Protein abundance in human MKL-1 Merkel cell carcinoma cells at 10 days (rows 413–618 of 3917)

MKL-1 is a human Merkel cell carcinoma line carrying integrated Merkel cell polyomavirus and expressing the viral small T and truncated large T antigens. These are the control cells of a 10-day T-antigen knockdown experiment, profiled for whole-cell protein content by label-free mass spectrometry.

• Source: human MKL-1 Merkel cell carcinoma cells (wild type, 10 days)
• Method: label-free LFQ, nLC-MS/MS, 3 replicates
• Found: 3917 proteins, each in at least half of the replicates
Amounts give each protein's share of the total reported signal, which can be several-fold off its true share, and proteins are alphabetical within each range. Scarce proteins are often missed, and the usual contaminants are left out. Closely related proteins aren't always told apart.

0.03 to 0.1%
• 3-ketoacyl-CoA thiolase, mitochondrial (ACAA2) [P42765]
• Alpha-actinin-1 (ACTN1) [P12814]
• Actin-related protein 3 (ACTR3) [P61158]
• Alcohol dehydrogenase class-3 (ADH5) [P11766]
• Adenosine kinase (ADK) [P55263]
• Alpha-aminoadipic semialdehyde dehydrogenase (ALDH7A1) [P49419]
• Acidic leucine-rich nuclear phosphoprotein 32 family member E (ANP32E) [Q9BTT0]
• ADP-ribosylation factor 1 (ARF1/ARF3) [P84077]
• Sodium/potassium-transporting ATPase subunit beta-1 (ATP1B1) [P05026]
• ATP synthase F(0) complex subunit f, mitochondrial (ATP5MF) [P56134]
• ATP synthase peripheral stalk subunit d, mitochondrial (ATP5PD) [O75947]
• ATP synthase peripheral stalk subunit OSCP, mitochondrial (ATP5PO) [P48047]
• V-type proton ATPase catalytic subunit A (ATP6V1A) [P38606]
• V-type proton ATPase subunit B, brain isoform (ATP6V1B2) [P21281]
• Bleomycin hydrolase (BLMH) [Q13867]
• Multifunctional protein CAD (CAD) [P27708]
• Adenylyl cyclase-associated protein 1 (CAP1) [Q01518]
• F-actin-capping protein subunit alpha-1 (CAPZA1) [P52907]
• Cysteine--tRNA ligase, cytoplasmic (CARS1) [P49589]
• Cystathionine beta-synthase (CBS) [P35520]
• Cell cycle and apoptosis regulator protein 2 (CCAR2) [Q8N163]
• Cell division cycle 5-like protein (CDC5L) [Q99459]
• Chloride intracellular channel protein 4 (CLIC4) [Q9Y696]
• Coatomer subunit beta (COPB1) [P53618]
• Carboxypeptidase E (CPE) [P16870]
• Casein kinase II subunit alpha (CSNK2A1/CSNK2A3) [P68400]
• Protein CutA (CUTA) [O60888]
• Cytochrome c1, heme protein, mitochondrial (CYC1) [P08574]
• ATP-dependent RNA helicase DDX18 (DDX18) [Q9NVP1]
• Nucleolar RNA helicase 2 (DDX21) [Q9NR30]
• ATP-dependent RNA helicase DDX42 (DDX42) [Q86XP3]
• Dihydrolipoyllysine-residue acetyltransferase component of pyruvate dehydrogenase complex, mitochondrial (DLAT) [P10515]
• Dihydropyrimidinase-related protein 2 (DPYSL2) [Q16555]
• Dihydropyrimidinase-related protein 5 (DPYSL5) [Q9BPU6]
• Deoxyuridine 5'-triphosphate nucleotidohydrolase, mitochondrial (DUT) [P33316]
• Cytoplasmic dynein 1 light intermediate chain 1 (DYNC1LI1) [Q9Y6G9]
• Dynein light chain 2, cytoplasmic (DYNLL2) [Q96FJ2]
• Enoyl-CoA hydratase, mitochondrial (ECHS1) [P30084]
• Eukaryotic translation initiation factor 2 subunit 1 (EIF2S1) [P05198]
• Eukaryotic translation initiation factor 3 subunit B (EIF3B) [P55884]
• Eukaryotic translation initiation factor 3 subunit C (EIF3C/EIF3CL) [Q99613]
• Eukaryotic translation initiation factor 4 gamma 1 (EIF4G1) [Q04637]
• Extended synaptotagmin-1 (ESYT1) [Q9BSJ8]
• RNA-binding protein EWS (EWSR1) [Q01844]
• Phenylalanine--tRNA ligase alpha subunit (FARSA) [Q9Y285]
• Filamin-A (FLNA) [P21333]
• Ras GTPase-activating protein-binding protein 1 (G3BP1) [Q13283]
• ATPase GET3 (GET3) [O43681]
• Glutamine--fructose-6-phosphate aminotransferase [isomerizing] 1 (GFPT1) [Q06210]
• Glyoxalase domain-containing protein 4 (GLOD4) [Q9HC38]
• Glutamate dehydrogenase 1, mitochondrial (GLUD1/GLUD2) [P00367]
• Guanine nucleotide-binding protein G(o) subunit alpha (GNAO1) [P09471]
• Guanine nucleotide-binding protein G(I)/G(S)/G(T) subunit beta-1 (GNB1) [P62873]
• N-acetylglucosamine-6-sulfatase (GNS) [P15586]
• Aspartate aminotransferase, cytoplasmic (GOT1) [P17174]
• Glyoxylate reductase/hydroxypyruvate reductase (GRHPR) [Q9UBQ7]
• Histone H2A.V (H2AZ2/H2AZ1) [Q71UI9]
• Very-long-chain (3R)-3-hydroxyacyl-CoA dehydratase 3 (HACD3) [Q9P035]
• Histidine--tRNA ligase, cytoplasmic (HARS1) [P12081]
• Host cell factor 1 (HCFC1) [P51610]
• Histone deacetylase 2 (HDAC2) [Q92769]
• Hepatoma-derived growth factor (HDGF) [P51858]
• Adenosine 5'-monophosphoramidase HINT1 (HINT1) [P49773]
• Heterogeneous nuclear ribonucleoprotein H3 (HNRNPH3) [P31942]
• Heterogeneous nuclear ribonucleoprotein U-like protein 1 (HNRNPUL1) [Q9BUJ2]
• Heterochromatin protein 1-binding protein 3 (HP1BP3) [Q5SSJ5]
• Hypoxanthine-guanine phosphoribosyltransferase (HPRT1) [P00492]
• Putative heat shock protein HSP 90-beta 2 (HSP90AB2P) [Q58FF8]
• Heat shock protein beta-1 (HSPB1) [P04792]
• Heat shock protein 105 kDa (HSPH1) [Q92598]
• Importin-8 (IPO8) [O15397]
• Lysine--tRNA ligase (KARS1) [Q15046]
• Kinesin-1 heavy chain (KIF5B) [P33176]
• Keratin, type I cytoskeletal 20 (KRT20) [P35900]
• Kinectin (KTN1) [Q86UP2]
• Lysosome-associated membrane glycoprotein 1 (LAMP1) [P11279]
• Mitochondrial proton/calcium exchanger protein (LETM1) [O95202]
• Galectin-3-binding protein (LGALS3BP) [Q08380]
• Putative RNA-binding protein Luc7-like 2 (LUC7L2) [Q9Y383]
• Luc7-like protein 3 (LUC7L3) [O95232]
• Microtubule-associated protein 4 (MAP4) [P27816]
• Bifunctional methylenetetrahydrofolate dehydrogenase/cyclohydrolase, mitochondrial (MTHFD2) [P13995]
• Exosome RNA helicase MTR4 (MTREX) [P42285]
• Myosin regulatory light chain 12A (MYL12A/MYL12B/MYL9) [P19105]
• N-alpha-acetyltransferase 15, NatA auxiliary subunit (NAA15) [Q9BXJ9]
• Nucleosome assembly protein 1-like 1 (NAP1L1) [P55209]
• Alpha-soluble NSF attachment protein (NAPA) [P54920]
• Nuclear cap-binding protein subunit 1 (NCBP1) [Q09161]
• Protein NipSnap homolog 3A (NIPSNAP3A) [Q9UFN0]
• Glycylpeptide N-tetradecanoyltransferase 1 (NMT1) [P30419]
• Nucleolar protein 56 (NOP56) [O00567]
• Nucleolar protein 58 (NOP58) [Q9Y2X3]
• Vesicle-fusing ATPase (NSF) [P46459]
• RNA cytosine C(5)-methyltransferase NSUN2 (NSUN2) [Q08J23]
• Nuclear migration protein nudC (NUDC) [Q9Y266]
• Cleavage and polyadenylation specificity factor subunit 5 (NUDT21) [O43809]
• Parkinson disease protein 7 (PARK7) [Q99497]
• 6-phosphogluconolactonase (PGLS) [O95336]
• DNA polymerase delta catalytic subunit (POLD1) [P28340]
• Inorganic pyrophosphatase 2, mitochondrial (PPA2) [Q9H2U2]
• Protein phosphatase 1G (PPM1G) [O15355]
• Protein arginine N-methyltransferase 1 (PRMT1) [Q99873]
• Pre-mRNA-processing factor 6 (PRPF6) [O94906]
• Ribose-phosphate pyrophosphokinase 2 (PRPS2) [P11908]
• Proteasome subunit alpha type-2 (PSMA2) [P25787]
• Proteasome subunit alpha type-4 (PSMA4) [P25789]
• Proteasome subunit alpha type-5 (PSMA5) [P28066]
• Proteasome subunit beta type-3 (PSMB3) [P49720]
• Proteasome subunit beta type-5 (PSMB5) [P28074]
• 26S proteasome regulatory subunit 4 (PSMC1) [P62191]
• 26S proteasome regulatory subunit 6A (PSMC3) [P17980]
• 26S proteasome regulatory subunit 6B (PSMC4) [P43686]
• 26S proteasome regulatory subunit 8 (PSMC5) [P62195]
• 26S proteasome regulatory subunit 10B (PSMC6) [P62333]
• 26S proteasome non-ATPase regulatory subunit 13 (PSMD13) [Q9UNM6]
• 26S proteasome non-ATPase regulatory subunit 3 (PSMD3) [O43242]
• 26S proteasome non-ATPase regulatory subunit 5 (PSMD5) [Q16401]
• 26S proteasome non-ATPase regulatory subunit 6 (PSMD6) [Q15008]
• Paraspeckle component 1 (PSPC1) [Q8WXF1]
• Prothymosin alpha (PTMA) [P06454]
• Poly(U)-binding-splicing factor PUF60 (PUF60) [Q9UHX1]
• Ras-related protein Rab-14 (RAB14) [P61106]
• Ras-related protein Rab-2A (RAB2A) [P61019]
• UV excision repair protein RAD23 homolog B (RAD23B) [P54727]
• E3 SUMO-protein ligase RanBP2 (RANBP2) [P49792]
• Ran GTPase-activating protein 1 (RANGAP1) [P46060]
• Ras-related protein Rap-1b (RAP1B/RAP1BL) [P61224]
• RNA-binding protein 39 (RBM39) [Q14498]
• RNA-binding motif protein, X chromosome (RBMX) [P38159]
• Radixin (RDX) [P35241]
• ATP-dependent DNA helicase Q1 (RECQL) [P46063]
• Transforming protein RhoA (RHOA/RHOC) [P61586]
• RNA-binding protein RO60 (RO60) [P10155]
• Replication protein A 70 kDa DNA-binding subunit (RPA1) [P27694]
• Large ribosomal subunit protein eL14 (RPL14) [P50914]
• Large ribosomal subunit protein uL22 (RPL17) [P18621]
• Large ribosomal subunit protein eL20 (RPL18A) [Q02543]
• Large ribosomal subunit protein eL19 (RPL19) [P84098]
• Large ribosomal subunit protein eL21 (RPL21) [P46778]
• Large ribosomal subunit protein eL22 (RPL22) [P35268]
• Large ribosomal subunit protein uL14 (RPL23) [P62829]
• Large ribosomal subunit protein uL23 (RPL23A) [P62750]
• Large ribosomal subunit protein uL24 (RPL26/RPL26L1) [P61254]
• Large ribosomal subunit protein eL28 (RPL28) [P46779]
• Large ribosomal subunit protein eL30 (RPL30) [P62888]
• Large ribosomal subunit protein eL32 (RPL32) [P62910]
• Large ribosomal subunit protein uL29 (RPL35) [P42766]
• Large ribosomal subunit protein eL36 (RPL36) [Q9Y3U8]
• Large ribosomal subunit protein eL38 (RPL38) [P63173]
• Small ribosomal subunit protein uS17 (RPS11) [P62280]
• Small ribosomal subunit protein uS11 (RPS14) [P62263]
• Small ribosomal subunit protein eS17 (RPS17) [P08708]
• Small ribosomal subunit protein eS24 (RPS24) [P62847]
• RNA-splicing ligase RtcB homolog (RTCB) [Q9Y3I0]
• RNA transcription, translation and transport factor protein (RTRAF) [Q9Y224]
• RuvB-like 2 (RUVBL2) [Q9Y230]
• Lysosome membrane protein 2 (SCARB2) [Q14108]
• Secretogranin-3 (SCG3) [Q8WXD2]
• Protein transport protein Sec23B (SEC23B) [Q15437]
• Protein transport protein Sec31A (SEC31A) [O94979]
• Translocation protein SEC63 homolog (SEC63) [Q9UGP8]
• Serpin H1 (SERPINH1) [P50454]
• Splicing factor 3A subunit 3 (SF3A3) [Q12874]
• Sideroflexin-1 (SFXN1) [Q9H9B4]
• ADP/ATP translocase 1 (SLC25A4) [P12235]
• SWI/SNF-related matrix-associated actin-dependent regulator of chromatin subfamily A member 5 (SMARCA5) [O60264]
• Structural maintenance of chromosomes flexible hinge domain-containing protein 1 (SMCHD1) [A6NHR9]
• Staphylococcal nuclease domain-containing protein 1 (SND1) [Q7KZF4]
• Small nuclear ribonucleoprotein Sm D1 (SNRPD1) [P62314]
• Small nuclear ribonucleoprotein Sm D3 (SNRPD3) [P62318]
• Small nuclear ribonucleoprotein E (SNRPE) [P62304]
• Spectrin beta chain, non-erythrocytic 2 (SPTBN2) [O15020]
• Signal recognition particle subunit SRP72 (SRP72) [O76094]
• Signal recognition particle 9 kDa protein (SRP9) [P49458]
• Serine/arginine-rich splicing factor 2 (SRSF2) [Q01130]
• Serine/arginine-rich splicing factor 6 (SRSF6) [Q13247]
• FACT complex subunit SSRP1 (SSRP1) [Q08945]
• Stomatin-like protein 2, mitochondrial (STOML2) [Q9UJZ1]
• Serine-threonine kinase receptor-associated protein (STRAP) [Q9Y3F4]
• Dolichyl-diphosphooligosaccharide--protein glycosyltransferase subunit STT3A (STT3A) [P46977]
• Syntaxin-binding protein 1 (STXBP1) [P61764]
• FACT complex subunit SPT16 (SUPT16H) [Q9Y5B9]
• Tubulin-specific chaperone A (TBCA) [O75347]
• Transcription elongation regulator 1 (TCERG1) [O14776]
• Thioredoxin-related transmembrane protein 1 (TMX1) [Q9H3N1]
• Transportin-1 (TNPO1) [Q92973]
• Mitochondrial import receptor subunit TOM40 homolog (TOMM40) [O96008]
• Mitochondrial import receptor subunit TOM70 (TOMM70) [O94826]
• DNA topoisomerase 1 (TOP1) [P11387]
• Tumor protein D52 (TPD52) [P55327]
• Tripeptidyl-peptidase 2 (TPP2) [P29144]
• Tubulin--tyrosine ligase-like protein 12 (TTLL12) [Q14166]
• Tubulin beta-3 chain (TUBB3) [Q13509]
• Splicing factor U2AF 35 kDa subunit (U2AF1/U2AF1L4) [Q01081]
• Ubiquitin-like modifier-activating enzyme 6 (UBA6) [A0AVT1]
• E3 ubiquitin-protein ligase UBR4 (UBR4) [Q5T4S7]
• Cytochrome b-c1 complex subunit 2, mitochondrial (UQCRC2) [P22695]
• Ubiquitin carboxyl-terminal hydrolase 14 (USP14) [P54578]
• Ubiquitin carboxyl-terminal hydrolase 7 (USP7) [Q93009]
• Vacuolar protein sorting-associated protein 35 (VPS35) [Q96QK1]
• Tryptophan--tRNA ligase, cytoplasmic (WARS1) [P23381]
• Exportin-5 (XPO5) [Q9HAV4]
• Exportin-T (XPOT) [O43592]
• 5'-3' exoribonuclease 2 (XRN2) [Q9H0D6]
• 14-3-3 protein eta (YWHAH) [Q04917]

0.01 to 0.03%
• Small ribosomal subunit protein eS26 (RPS26/RPS26P11) [P62854]